**Rattus norvegicus Srp14, Signal recognition particle 14 kDa protein**

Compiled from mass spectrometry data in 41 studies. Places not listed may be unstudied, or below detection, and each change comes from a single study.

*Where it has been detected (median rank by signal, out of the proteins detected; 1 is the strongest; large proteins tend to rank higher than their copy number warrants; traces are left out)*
- cultured neuronal cells	no. 770 of 6300 (1 study)
- R28 cells	no. 700 of 4200 (1 study)
- INS-1E cells	no. 1300 of 10000 (1 study)
- prostate	no. 980 of 3900 (1 study)
- glomerulus	no. 1400 of 6200 (1 study)
- oligodendrocyte precursor cells	no. 1200 of 3400 (1 study)
- primitive heart tube	no. 2000 of 7100 (1 study)
- submandibular gland	no. 1700 of 4700 (1 study)
- kidney tubules	no. 1900 of 5900 (1 study)
- heart primordium	no. 2200 of 7200 (1 study)
- testis	no. 1900 of 5600 (1 study)
- INS-1 cells	no. 1900 of 5000 (1 study)
- PC12 cells	no. 1700 of 3700 (2 studies, 1700 to 1800)
- heart	no. 2200 of 5400 (4 studies, 370 to 4400)
- cardiac fibroblasts	no. 1600 of 2800 (1 study)
- RCS cells	no. 1800 of 3400 (1 study)
- cardiomyocytes	no. 1900 of 4000 (3 studies, 1500 to 2300)
- lung	no. 2300 of 5100 (1 study)
- cerebral cortex	no. 2100 of 3900 (1 study)
- astrocytes	no. 2000 of 3700 (1 study)
- kidney	no. 2900 of 7300 (3 studies, 2400 to 3700)
- bone marrow mesenchymal stromal cells	no. 2900 of 7300 (1 study)
- left atrium	no. 2700 of 5600 (1 study)
- right atrium	no. 2700 of 5700 (1 study)
- liver	no. 2300 of 3800 (6 studies, 1700 to 3400)
- neurointermediate lobe of pituitary	no. 3300 of 7400 (2 studies, 3100 to 3500)
- skeletal muscle	no. 2300 of 3400 (1 study)
- right ventricle	no. 2900 of 5300 (1 study)
- left ventricle	no. 2900 of 5400 (1 study)
- frontal cortex	no. 3500 of 6700 (1 study)
- hippocampus	no. 4000 of 8000 (3 studies, 2700 to 4600)
- spermatids	no. 2900 of 4200 (1 study)
- cortical neurons	no. 3100 of 4700 (1 study)
- NR8383 cells	no. 3700 of 6000 (1 study)

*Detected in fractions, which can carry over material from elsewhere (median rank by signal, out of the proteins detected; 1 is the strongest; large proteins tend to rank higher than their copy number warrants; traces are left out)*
- INS-1E cells, membranes	no. 800 of 9300 (1 study)

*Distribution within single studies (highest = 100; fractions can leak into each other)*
- fractions of INS-1E cells: membranes 100, whole 56, nucleus 15, cytoplasm 11

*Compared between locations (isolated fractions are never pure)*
- defect callus with scaffold vs contralateral bone, diabetic rats, 21 days [femoral bone tissue of rats]: 1.8x higher (n=4)
- cytoplasm vs total lysate [Rattus norvegicus INS-1E cells]: 7.5x lower (n=3)
- nucleus vs total lysate [Rattus norvegicus INS-1E cells]: 3.6x lower (n=3)

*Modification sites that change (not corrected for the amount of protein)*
- S45 phosphorylation (B2RYW7): DNP vs untreated [differentiated rat L6 myotubes]: 3.1x higher (n=4)
- S45 phosphorylation (B2RYW7): TPA vs untreated [differentiated rat L6 myotubes]: 2x higher (n=3)
- S45 phosphorylation (B2RYW7): hyperosmotic stress vs untreated [differentiated rat L6 myotubes]: 11x higher (n=3)